Title: LRX3 (Leucine-rich repeat extensin-like protein 3) in Arabidopsis thaliana

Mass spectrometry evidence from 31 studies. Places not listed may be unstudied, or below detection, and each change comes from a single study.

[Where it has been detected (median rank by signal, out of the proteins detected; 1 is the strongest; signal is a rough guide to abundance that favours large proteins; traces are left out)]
- leaf trichomes; rank 180 of 940 (1 study)
- rosette; rank 1300 of 4600 (2 studies, 1000 to 1600)
- whole plant; rank 1500 of 4800 (4 studies, 520 to 2600)
- cultured cells; rank 1600 of 5100 (2 studies, 1400 to 1900)
- leaf epidermis; rank 1700 of 3700 (1 study)
- shoot; rank 2300 of 6000 (3 studies, 1400 to 3200)
- cell suspension culture; rank 2100 of 4800 (1 study)
- seedling; rank 2400 of 5200 (8 studies, middle half 2000 to 3000)
- root; rank 2800 of 6600 (5 studies, 1200 to 4500)
- seed; rank 3800 of 7800 (1 study)

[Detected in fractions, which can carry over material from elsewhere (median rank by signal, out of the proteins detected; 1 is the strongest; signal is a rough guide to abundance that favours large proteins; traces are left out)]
- leaf, cell wall; rank 150 of 2300 (1 study)
- rosette, apoplast; rank 160 of 820 (1 study)
- leaf nuclei, nuclear extract; rank 260 of 1600 (1 study)

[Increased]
- seeds of Arabidopsis thaliana accession Cvi-0 vs seeds of Arabidopsis thaliana accession Col-0; Cvi-0 vs Col-0, imbibed seeds, polysomal fraction: 2.9× (n=3)
- whole Arabidopsis thaliana plants; var1-1 mutant vs wild type, under cold stress at 12 °C: 7× (n=3)

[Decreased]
- Arabidopsis thaliana suspension cell cultures; phosphate vs phosphate-starved: 1.9× (n=4)
- apoplastic cell wall-associated proteins extracted with CaCl2 from rosettes of Arabidopsis thaliana accession Col-0; cold acclimation vs non-acclimated: 1.5× (n=4)
- apoplastic cell wall-associated proteins extracted with CaCl2 from rosettes of Arabidopsis thaliana accession N14; cold acclimation vs non-acclimated: 2× (n=4)
- seedlings of Arabidopsis thaliana Col-0; 150 mM NaCl for 2 days vs untreated, in Col-0: 1.7× (n=3)

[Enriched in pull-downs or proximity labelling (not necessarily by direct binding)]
- AtGRP7 RNA-bait pull-downs from nuclear protein extract of Arabidopsis thaliana seedlings vs empty-bead pull-downs from nuclear protein extract of Arabidopsis thaliana seedlings; AtGRP7 RNA bait pull-down vs empty beads: 4× (n=4)